# Trypanosoma cruzi TCDM_08436 Peroxisome targeting signal 1 receptor

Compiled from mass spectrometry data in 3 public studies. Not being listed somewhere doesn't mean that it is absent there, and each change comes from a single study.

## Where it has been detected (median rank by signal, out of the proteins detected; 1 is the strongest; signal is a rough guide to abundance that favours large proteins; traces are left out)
cultured cells  rank 900 of 3200 (3 studies, 840 to 1300)
cultured cells (Trypanosoma cruzi with Rattus norvegicus)  rank 2100 of 3100 (1 study)

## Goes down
metacyclic trypomastigotes vs epimastigotes, in Trypanosoma cruzi Sylvio X10 metacyclic trypomastigotes purified from culture vs Trypanosoma cruzi Sylvio X10 epimastigotes from axenic culture: 2.5x (n=4)
amastigotes vs epimastigotes, in Trypanosoma cruzi Sylvio X10 amastigotes purified from infected H9-C2 cardiomyocyte cultures vs Trypanosoma cruzi Sylvio X10 epimastigotes from axenic culture: 2.5x (n=4)
cell-derived trypomastigotes vs epimastigotes, in Trypanosoma cruzi Sylvio X10 cell culture-derived trypomastigotes from infected H9-C2 cardiomyocyte cultures vs Trypanosoma cruzi Sylvio X10 epimastigotes from axenic culture: 2.2x (n=4)